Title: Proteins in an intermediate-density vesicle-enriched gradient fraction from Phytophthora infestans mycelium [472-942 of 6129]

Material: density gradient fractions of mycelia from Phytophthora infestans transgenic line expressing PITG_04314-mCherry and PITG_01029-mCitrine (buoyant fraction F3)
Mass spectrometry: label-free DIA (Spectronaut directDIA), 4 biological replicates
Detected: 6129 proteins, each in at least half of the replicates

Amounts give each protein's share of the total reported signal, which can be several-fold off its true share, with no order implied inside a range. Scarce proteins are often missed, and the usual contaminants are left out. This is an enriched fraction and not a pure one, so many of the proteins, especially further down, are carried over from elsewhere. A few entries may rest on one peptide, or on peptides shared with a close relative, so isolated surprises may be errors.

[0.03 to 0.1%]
gene_name,description
PITG_00146,glucose-6-phosphate 1-dehydrogenase
PITG_00263,conserved hypothetical protein
PITG_00437,conserved hypothetical protein
PITG_00442,"cytochrome c/c1 heme lyase, putative"
PITG_00632,"dolichyl-diphosphooligosaccharide-protein glycosyltransferase subunit STT3A, putative"
PITG_01128,"putative fatty-acid-CoA ligase, putative"
PITG_01255,"eukaryotic translation initiation factor 5, putative"
PITG_02122,glucosamine-fructose-6-phosphate aminotransferase
PITG_02479,T-complex protein 1 subunit theta
PITG_02502,T-complex protein 1 subunit zeta
PITG_03081,26S proteasome non-ATPase regulatory subunit 2
PITG_03235,60S ribosomal protein L35a-4
PITG_03598,"6-phosphofructokinase, putative"
PITG_03703,conserved hypothetical protein
PITG_03804,myosin-like protein
PITG_05240,"casein kinase, putative"
PITG_06205,ATP-binding Cassette (ABC) Superfamily
PITG_06604,"fumarate hydratase, mitochondrial precursor"
PITG_06649,"adenylyl cyclase-associated protein, putative"
PITG_07341,conserved hypothetical protein
PITG_07405,"pyruvate kinase, putative"
PITG_09436,conserved hypothetical protein
PITG_09846,"prolyl-tRNA synthetase, putative"
PITG_09937,dolichol-phosphate mannosyltransferase
PITG_10185,conserved hypothetical protein
PITG_10292,"alcohol dehydrogenase, putative"
PITG_10454,carbamoyl-phosphate synthase
PITG_10711,"PpiC-type peptidyl-prolyl cis-trans isomerase, putative"
PITG_11852,"C2 domain-containing protein, putative"
PITG_12343,conserved hypothetical protein
PITG_12833,conserved hypothetical protein
PITG_12961,"alanyl-tRNA synthetase, mitochondrial precursor"
PITG_13014,"proliferation-associated protein, metalloprotease family M24X, putative"
PITG_13661,conserved hypothetical protein
PITG_13761,protoplast secreted protein 2 precursor
PITG_14195,enolase
PITG_15661,GMP reductase 2
PITG_15846,conserved hypothetical protein
PITG_17049,ATP-binding Cassette (ABC) Superfamily
PITG_17549,myosin-like protein
PITG_18089,"protein transporter Sec61 subunit alpha, putative"
PITG_19814,conserved hypothetical protein
PITG_20562,RAC family serine/threonine-protein kinase
PITG_21540,Resistance-Nodulation-Cell Division (RND) Superfamily

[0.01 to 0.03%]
gene_name,description
PITG_00014,"26S proteasome non-ATPase regulatory subunit 13, putative"
PITG_00058,protease inhibitor EpiC4
PITG_00062,Mitochondrial Protein Translocase (MPT) Family
PITG_00070,conserved hypothetical protein
PITG_00133,"phosphoserine aminotransferase, putative"
PITG_00164,conserved hypothetical protein
PITG_00170,"vacuolar-sorting receptor, putative"
PITG_00177,allantoicase
PITG_00193,conserved hypothetical protein
PITG_00194,"casein kinase II subunit, putative"
PITG_00213,hypothetical protein
PITG_00229,26S protease regulatory subunit S10B
PITG_00314,conserved hypothetical protein
PITG_00431,"calcineurin-like phosphoesterase, putative"
PITG_00458,"dihydrolipoyllysine-residue acetyltransferase component of pyruvate dehydrogenase complex, putative"
PITG_00490,"protein phosphatase 2C, putative"
PITG_00565,conserved hypothetical protein
PITG_00571,"bifunctional purine biosynthesis protein PURH, putative"
PITG_00585,peroxiredoxin-like protein
PITG_00594,"chaperone protein dnaJ, putative"
PITG_00613,26S protease regulatory subunit 8
PITG_00681,"Rab1 family GTPase, putative"
PITG_00697,conserved hypothetical protein
PITG_00725,"N-acetylglucosamine-1-phosphotransferase subunits alpha/beta, putative"
PITG_00764,"V-type proton ATPase subunit H, putative"
PITG_00879,"60S ribosomal protein L30, putative"
PITG_00882,ATP-binding Cassette (ABC) Superfamily
PITG_00912,"3-hydroxyisobutyrate dehydrogenase, putative"
PITG_00930,conserved hypothetical protein
PITG_00941,60S ribosomal protein L21-1
PITG_01004,hypothetical protein
PITG_01070,conserved hypothetical protein
PITG_01171,"signal recognition particle, putative"
PITG_01182,conserved hypothetical protein
PITG_01184,"eukaryotic translation initiation factor 3 subunit G, putative"
PITG_01227,conserved hypothetical protein
PITG_01239,conserved hypothetical protein
PITG_01260,S-phase kinase-associated protein 1A
PITG_01365,"protein kinase, putative"
PITG_01398,"beta-glucosidase, putative"
PITG_01417,serine/threonine-protein phosphatase PP2A
PITG_01427,"DEAD/DEAH box RNA helicase, putative"
PITG_01450,"HECT E3 ubiquitin ligase, putative"
PITG_01514,"protoporphyrinogen oxidase, putative"
PITG_01605,"serine palmitoyltransferase, putative"
PITG_01607,actin-like protein
PITG_01654,"Delta(5) fatty acid desaturase, putative"
PITG_01719,conserved hypothetical protein
PITG_01721,Drug/Metabolite Transporter (DMT) Superfamily
PITG_01748,mitochondrial inner membrane protein OXA1
PITG_01762,glycyl-tRNA synthetase
PITG_01783,acetyl-CoA acetyltransferase
PITG_01797,26S protease regulatory subunit 6A-A
PITG_01832,protein kinase
PITG_01922,40S ribosomal protein SA
PITG_01947,"COPII coat assembly protein SEC16, putative"
PITG_01950,"protein kinase, putative"
PITG_01960,conserved hypothetical protein
PITG_01963,conserved hypothetical protein
PITG_02026,"succinyl-CoA ligase subunit alpha, mitochondrial precursor"
PITG_02034,"zinc transporter, putative"
PITG_02038,"fructose 1,6 bisphosphatase"
PITG_02103,"glycoside hydrolase, putative"
PITG_02112,"3-hydroxyisobutyryl-CoA hydrolase, putative"
PITG_02124,"protein kinase, putative"
PITG_02137,"serine/threonine-protein phosphatase 2A 65 kDa regulatory subunit A, putative"
PITG_02186,"FKBP-type peptidyl-prolyl cis-trans isomerase, putative"
PITG_02255,"histone H1, putative"
PITG_02259,hsp70-like protein
PITG_02267,"coatomer subunit beta, putative"
PITG_02339,"26S proteasome non-ATPase regulatory subunit 12, putative"
PITG_02427,conserved hypothetical protein
PITG_02483,"3-ketodihydrosphingosine reductase, putative"
PITG_02526,dynein heavy chain
PITG_02555,conserved hypothetical protein
PITG_02567,T-complex protein 1 subunit alpha
PITG_02578,60S ribosomal protein L15-1
PITG_02580,conserved hypothetical protein
PITG_02627,conserved hypothetical protein
PITG_02629,"nucleolin, putative"
PITG_02657,conserved hypothetical protein
PITG_02658,conserved hypothetical protein
PITG_02664,"ATP-dependent RNA helicase DBP2, putative"
PITG_02684,"peptidyl-tRNA hydrolase, putative"
PITG_02697,ATP-binding Cassette (ABC) Superfamily
PITG_02740,"acetolactate synthase, mitochondrial precursor"
PITG_02813,conserved hypothetical protein
PITG_02853,"3,2-trans-enoyl-CoA isomerase, mitochondrial precursor"
PITG_02921,valyl-tRNA synthetase
PITG_03039,conserved hypothetical protein
PITG_03065,conserved hypothetical protein
PITG_03101,conserved hypothetical protein
PITG_03119,conserved hypothetical protein
PITG_03252,"alpha-soluble NSF attachment protein, putative"
PITG_03388,"lectin, putative"
PITG_03425,"glycoside hydrolase, putative"
PITG_03436,conserved hypothetical protein
PITG_03463,"carbohydrate esterase, putative"
PITG_03472,"callose synthase, putative"
PITG_03486,conserved hypothetical protein
PITG_03546,hsp70-like protein
PITG_03549,"coatomer subunit gamma, putative"
PITG_03555,importin-like protein
PITG_03568,"DEAD/DEAH box RNA helicase, putative"
PITG_03575,anoctamin-like protein
PITG_03594,"protein transporter Sec31A, putative"
PITG_03599,alanine aminotransferase 2
PITG_03614,signal recognition particle receptor subunit alpha
PITG_03620,"histidinol-phosphate aminotransferase, putative"
PITG_03685,"2-amino-3-ketobutyrate coenzyme A ligase, mitochondrial precursor"
PITG_03719,"voltage-gated potassium channel subunit beta, putative"
PITG_03738,2-isopropylmalate synthase
PITG_03764,"polyribonucleotide nucleotidyltransferase, putative"
PITG_03832,"mitochondrial Rho GTPase, putative"
PITG_03845,conserved hypothetical protein
PITG_03856,"peptidyl-prolyl cis-trans isomerase, putative"
PITG_03881,histone H2A
PITG_03956,conserved hypothetical protein
PITG_03993,"eukaryotic translation initiation factor 3 subunit H, putative"
PITG_04065,glycerol-3-phosphate dehydrogenase
PITG_04398,Amino Acid/Auxin Permease (AAAP) Family
PITG_04568,protein kinase
PITG_04661,"L-aminoadipate-semialdehyde dehydrogenase large subunit, putative"
PITG_04768,"crinkler (CRN) family protein, putative"
PITG_04831,regulator of chromosome condensation (RCC1)-like protein
PITG_05011,"5A endo-1,4-betaglucanase, putative"
PITG_05079,glycosyltransferase
PITG_05112,"protein kinase, putative"
PITG_05115,"HECT E3 ubiquitin ligase, putative"
PITG_05156,secretory protein OPEL
PITG_05373,"alcohol dehydrogenase class-3, putative"
PITG_05374,argininosuccinate synthase
PITG_05391,"histone H1, putative"
PITG_05405,"arginyl-tRNA synthetase, putative"
PITG_05410,"transmembrane protein, putative"
PITG_05465,"L-gulonolactone oxidase, putative"
PITG_05505,conserved hypothetical protein
PITG_05519,phosphatidylinositol 4-phosphate 5-kinase D3 (PIPK-D3/GPCR-PIPK)
PITG_05537,"copper-transporting ATPase, putative"
PITG_05540,conserved hypothetical protein
PITG_05542,"3-hydroxyacyl-CoA dehydrogenase, putative"
PITG_05552,"heat shock protein 75 kDa, mitochondrial precursor"
PITG_05578,"catalase-peroxidase, putative"
PITG_05579,"catalase-peroxidase, putative"
PITG_05582,"glutathione S-transferase, putative"
PITG_05617,"UDP-glucose 4-epimerase, putative"
PITG_05660,putative GPI-anchored serine rich tenascin-like glycoprotein
PITG_05672,conserved hypothetical protein
PITG_05927,"mitochondrial import inner membrane translocase subunit, putative"
PITG_05992,"tetrapyrrole (Corrin/Porphyrin) Methylase, putative"
PITG_06016,"glucokinase, putative"
PITG_06215,conserved hypothetical protein
PITG_06241,conserved hypothetical protein
PITG_06281,conserved hypothetical protein
PITG_06320,T-complex protein 1 subunit epsilon
PITG_06385,conserved hypothetical protein
PITG_06448,"pyruvate carboxylase, mitochondrial precursor"
PITG_06566,"long-chain-fatty-acid-CoA ligase, putative"
PITG_06615,"H - or Na -translocating F-type, V-type and A-type ATPase (F-ATPase) Superfamily"
PITG_06619,ADP-ribosylation factor family
PITG_06662,conserved hypothetical protein
PITG_06664,conserved hypothetical protein
PITG_06731,H -translocating Pyrophosphatase (H -PPase) Family
PITG_06772,ATP-binding cassette sub-family F member 1
PITG_06853,conserved hypothetical protein
PITG_06896,proline iminopeptidase
PITG_06906,conserved hypothetical protein
PITG_06984,stromal cell-derived factor 2 precursor
PITG_07024,inosine-5'-monophosphate dehydrogenase 2
PITG_07036,"ubiquitin activating enzyme, E1 family, putative"
PITG_07046,major vault protein
PITG_07048,"superoxide dismutase, mitochondrial precursor"
PITG_07103,nuclear pore complex protein Nup155
PITG_07164,"serine protease family S10, putative"
PITG_07249,conserved hypothetical protein
PITG_07277,"exopolysaccharide phosphotransferase, putative"
PITG_07278,"protein kinase, putative"
PITG_07286,phosphatidylinositol kinase
PITG_07671,"NADP-specific glutamate dehydrogenase, putative"
PITG_07699,"cytochrome P450, putative"
PITG_07797,"methionyl-tRNA synthetase, putative"
PITG_07885,eukaryotic translation initiation factor 2 subunit alpha
PITG_07949,"alpha-tubulin, putative"
PITG_07955,"xaa-Pro dipeptidase, metalloprotease family M24B, putative"
PITG_07967,"protein kinase, putative"
PITG_07974,conserved hypothetical protein
PITG_08031,conserved hypothetical protein
PITG_08032,P-type ATPase (P-ATPase) Superfamily
PITG_08044,conserved hypothetical protein
PITG_08049,Equilibrative Nucleoside Transporter (ENT) Family
PITG_08184,phosphatidylinositide phosphatase SAC1-like protein
PITG_08196,conserved hypothetical protein
PITG_08234,DnaJ subfamily C member 2 protein
PITG_08301,conserved hypothetical protein
PITG_08416,conserved hypothetical protein
PITG_08491,"12-oxophytodienoate reductase, putative"
PITG_08495,hypothetical protein
PITG_08609,"endomembrane protein 70-like protein, putative"
PITG_08613,"cell 5A endo-1,4-betaglucanase, putative"
PITG_08657,conserved hypothetical protein
PITG_08704,"fatty acid desaturase, putative"
PITG_08714,lysyl-tRNA synthetase
PITG_08734,Chloride Channel (ClC) Family
PITG_08795,conserved hypothetical protein
PITG_08802,"NAD-specific glutamate dehydrogenase, putative"
PITG_08846,"mannitol dehydrogenase, putative"
PITG_08851,"FKBP-type peptidyl-prolyl cis-trans isomerase, putative"
PITG_09015,"NADH ubiquinone oxidoreductase, putative"
PITG_09193,"aquaporin, putative"
PITG_09271,"ornithine aminotransferase, mitochondrial precursor"
PITG_09284,"actin, putative"
PITG_09285,conserved hypothetical protein
PITG_09289,"eukaryotic translation initiation factor 3 subunit F, putative"
PITG_09387,"aspartyl protease family A01A, putative"
PITG_09419,"gamma-soluble NSF attachment protein, putative"
PITG_09427,conserved hypothetical protein
PITG_09434,conserved hypothetical protein
PITG_09445,conserved hypothetical protein
PITG_09449,SCO1 family protein
PITG_09450,conserved hypothetical protein
PITG_09538,"mitochondrial carnitine/acylcarnitine carrier protein, putative"
PITG_09585,"secreted RxLR effector peptide protein, putative"
PITG_09669,protein kinase
PITG_09699,conserved hypothetical protein
PITG_09722,thioredoxin H-type
PITG_09760,mucin-like protein
PITG_09789,conserved hypothetical protein
PITG_09848,"medium-chain specific acyl-CoA dehydrogenase, mitochondrial precursor"
PITG_09863,septum site-determining protein minD
PITG_10022,vacuolar protein sorting-associated protein 8
PITG_10160,"NADPH-cytochrome P450 reductase, putative"
PITG_10183,conserved hypothetical protein
PITG_10195,acyl-CoA desaturase
PITG_10293,"alcohol dehydrogenase, putative"
PITG_10300,electron transfer flavoprotein subunit beta
PITG_10335,"carnitine O-palmitoyltransferase 2, putative"
PITG_10343,conserved hypothetical protein
PITG_10449,ATP-binding Cassette (ABC) Superfamily
PITG_10462,conserved hypothetical protein
PITG_10600,conserved hypothetical protein
PITG_10674,CorA Metal Ion Transporter (MIT) Family
PITG_10858,"glycine cleavage system H protein, mitochondrial precursor"
PITG_10916,"eukaryotic translation initiation factor 3, putative"
PITG_10967,"ras GTPase-activating protein-binding protein, putative"
PITG_10979,"elongation factor 1-gamma, putative"
PITG_11063,26S proteasome non-ATPase regulatory subunit 7
PITG_11111,"leucyl-tRNA synthetase, cytoplasmic, putative"
PITG_11117,conserved hypothetical protein
PITG_11138,"fumarate reductase flavoprotein subunit, putative"
PITG_11232,conserved hypothetical protein
PITG_11247,heat shock 70 kDa protein
PITG_11457,phosphoribosylformylglycinamidine synthase
PITG_11459,conserved hypothetical protein
PITG_11605,"aldehyde dehydrogenase, putative"
PITG_11630,"eukaryotic translation initiation factor 1A, putative"
PITG_11648,"chitobiosyldiphosphodolichol beta-mannosyltransferase, putative"
PITG_11653,conserved hypothetical protein
PITG_11690,conserved hypothetical protein
PITG_11701,"CLPTM1-like membrane protein, putative"
PITG_11703,"lectin, putative"
PITG_11726,"ras family GTPase, putative"
PITG_11755,putative GPI-anchored serine-threonine rich hypothetical protein
PITG_11789,conserved hypothetical protein
PITG_11856,"C2 domain-containing protein, putative"
PITG_11965,conserved hypothetical protein
PITG_12053,"acetylornithine aminotransferase, mitochondrial precursor"
PITG_12099,"serine protease family S09A, putative"
PITG_12141,"H - or Na -translocating F-type, V-type and A-type ATPase (F-ATPase) Superfamily"
PITG_12151,"aspartyl-tRNA synthetase, putative"
PITG_12154,conserved hypothetical protein
PITG_12157,conserved hypothetical protein
PITG_12158,Annexin (Annexin) Family
PITG_12185,26S protease regulatory subunit 4
PITG_12228,"NADH-cytochrome b5 reductase, putative"
PITG_12286,ADP-ribosylation factor family
PITG_12289,"H - or Na -translocating F-type, V-type and A-type ATPase (F-ATPase) Superfamily"
PITG_12300,"phosphoribosylglycinamide synthetase, putative"
PITG_12309,conserved hypothetical protein
PITG_12318,ATP-binding Cassette (ABC) Superfamily
PITG_12327,conserved hypothetical protein
PITG_12535,eukaryotic peptide chain release factor subunit 1
PITG_12670,conserved hypothetical protein
PITG_12725,cysteine synthase
PITG_13112,conserved hypothetical protein
PITG_13128,7-dehydrocholesterol reductase
PITG_13237,"alpha-actinin-1, putative"
PITG_13289,thioredoxin-like protein
PITG_13319,myosin-like protein
PITG_13341,"2,4-dienoyl-CoA reductase, mitochondrial precursor"
PITG_13342,conserved hypothetical protein
PITG_13371,"60S ribosomal protein L31, putative"
PITG_13399,asparagine synthetase
PITG_13403,sphingolipid delta(4)-desaturase DES1-like protein
PITG_13407,"serine protease family S33, putative"
PITG_13512,peptidyl-prolyl cis-trans isomerase B precursor
PITG_13728,NADH dehydrogenase
PITG_13779,conserved hypothetical protein
PITG_13826,"hybrid signal transduction histidine kinase, putative"
PITG_13842,conserved hypothetical protein
PITG_13918,N-terminal acetyltransferase A complex subunit nat1-like protein
PITG_13939,conserved hypothetical protein
PITG_14008,conserved hypothetical protein
PITG_14014,ATP-binding Cassette (ABC) Superfamily
PITG_14108,conserved hypothetical protein
PITG_14141,"1,3-beta-glucanosyltransferase, putative"
PITG_14181,"long-chain fatty acid transporter, putative"
PITG_14278,"eukaryotic translation initiation factor 4 gamma, putative"
PITG_14456,"glutamyl-tRNA synthetase, putative"
PITG_14473,conserved hypothetical protein
PITG_14563,"ubiquinone biosynthesis monooxygenase, putative"
PITG_14573,"AP-3 complex subunit delta, putative"
PITG_14589,choline-phosphate cytidylyltransferase B
PITG_14641,"glutathione peroxidase, putative"
PITG_14721,"12-oxophytodienoate reductase, putative"
PITG_14765,"GPI ethanolamine phosphate transferase, putative"
PITG_14808,"ferrochelatase, mitochondrial precursor"
PITG_14863,"NADH-ubiquinone oxidoreductase, putative"
PITG_14888,conserved hypothetical protein
PITG_14910,conserved hypothetical protein
PITG_14917,thioredoxin-like protein
PITG_14939,"glucosidase, putative"
PITG_14941,conserved hypothetical protein
PITG_15154,conserved hypothetical protein
PITG_15242,phosphate acetyltransferase
PITG_15243,phosphate acetyltransferase
PITG_15321,aminomethyltransferase
PITG_15392,leukotriene A-4 hydrolase-like protein
PITG_15407,ribosomal protein L34
PITG_15476,malate dehydrogenase
PITG_15609,conserved hypothetical protein
PITG_15641,conserved hypothetical protein
PITG_15652,"H/ACA ribonucleoprotein complex subunit, putative"
PITG_15687,conserved hypothetical protein
PITG_15807,conserved hypothetical protein
PITG_15834,"transmembrane protein, putative"
PITG_15852,"transmembrane protein, putative"
PITG_15980,"glycoside hydrolase, putative"
PITG_16048,triosephosphate isomerase
PITG_16067,conserved hypothetical protein
PITG_16069,heat shock protein 101
PITG_16090,conserved hypothetical protein
PITG_16107,rRNA biogenesis protein rrp5
PITG_16132,phosphatidylinositide phosphatase SAC1
PITG_16211,conserved hypothetical protein
PITG_16275,"secreted RxLR effector peptide protein, putative"
PITG_16328,"tyrosyl-tRNA synthetase, putative"
PITG_16461,"protein kinase, putative"
PITG_16666,conserved hypothetical protein
PITG_16808,ATP-binding Cassette (ABC) Superfamily
PITG_16915,elongation factor Tu
PITG_16926,conserved hypothetical protein
PITG_16956,"transglutaminase elicitor, putative"
PITG_16966,"2-oxoglutarate dehydrogenase E1 component, putative"
PITG_16984,cellulose synthase 4
PITG_17013,conserved hypothetical protein
PITG_17034,Annexin (Annexin) Family
PITG_17068,conserved hypothetical protein
PITG_17069,"coatomer protein complex, putative"
PITG_17239,"calcineurin-like phosphoesterase, putative"
PITG_17240,"eukaryotic translation initiation factor 3 subunit E-interacting protein, putative"
PITG_17244,zinc finger CDGSH domain-containing protein 1
PITG_17325,"lipase, putative"
PITG_17349,conserved hypothetical protein
PITG_17384,conserved hypothetical protein
PITG_17404,guanine nucleotide-binding protein
PITG_17445,glycerol kinase 1
PITG_17452,importin alpha-2 subunit
PITG_17503,conserved hypothetical protein
PITG_17592,"mannosyl-oligosaccharide glucosidase, putative"
PITG_17594,conserved hypothetical protein
PITG_17683,conserved hypothetical protein
PITG_17725,conserved hypothetical protein
PITG_17929,"signal peptidase complex catalytic subunit SEC11A, putative"
PITG_17958,"heme/steroid binding domain-containing protein, putative"
PITG_17993,conserved hypothetical protein
PITG_18054,"50S ribosomal protein L7/L12, putative"
PITG_18094,conserved hypothetical protein
PITG_18100,conserved hypothetical protein
PITG_18171,"mitochondrial 2-oxoglutarate/malate carrier protein, putative"
PITG_18233,conserved hypothetical protein
PITG_18235,"transmembrane protein, putative"
PITG_18311,glutathione peroxidase 1
PITG_18328,conserved hypothetical protein
PITG_18392,T-complex protein 1 subunit beta
PITG_18437,"uricase, putative"
PITG_18446,26S protease regulatory subunit 6B
PITG_18474,"CCR4-NOT transcription complex subunit, putative"
PITG_18713,"Rab6 family GTPase, putative"
PITG_18717,H/ACA ribonucleoprotein complex subunit 3
PITG_18725,conserved hypothetical protein
PITG_18735,"vacuolar protein sorting-associated protein, putative"
PITG_18823,Crinkler (CRN) family protein
PITG_18991,conserved hypothetical protein
PITG_19049,conserved hypothetical protein
PITG_19054,"peroxisomal multifunctional enzyme, putative"
PITG_19128,conserved hypothetical protein
PITG_19164,Mitochondrial Protein Translocase (MPT) Family
PITG_19180,conserved hypothetical protein
PITG_19208,conserved hypothetical protein
PITG_19213,"mitogen-activated protein kinase, putative"
PITG_19234,"choline/Carnitine O-acyltransferase, putative"
PITG_19537,"calnexin, putative"
PITG_19608,"ribosomal protein L7Ae/L30e/S12e/Gadd4, putative"
PITG_19669,ubiquitin-like protein/ribosomal protein
PITG_19671,N-acetyltransferase 10
PITG_19768,conserved hypothetical protein
PITG_19772,hypothetical protein
PITG_19854,conserved hypothetical protein
PITG_19877,"guanylate-binding protein, putative"
PITG_19880,hypothetical protein
PITG_20344,conserved hypothetical protein
PITG_20374,conserved hypothetical protein
PITG_20689,"eukaryotic translation initiation factor 3 subunit H, putative"
PITG_20795,ribosomal protein
PITG_20970,"triosephosphate isomerase/glyceraldehyde-3-phosphate dehydrogenase, putative"
PITG_20994,conserved hypothetical protein
PITG_21071,threonyl-tRNA synthetase
PITG_21186,conserved hypothetical protein
PITG_21395,"CBL-interacting serine/threonine-protein kinase, putative"
PITG_21397,"ribose-phosphate pyrophosphokinase, putative"
PITG_21620,"fumarylacetoacetate (FAA) hydrolase, putative"
PITG_21765,conserved hypothetical protein
PITG_22200,conserved hypothetical protein
PITG_22568,"nuclease, putative"
PITG_22661,Nitric oxide dioxygenase (Pi-NOD1)
PITG_22928,"glutaryl-CoA dehydrogenase, putative"
PITG_22959,"protein kinase, putative"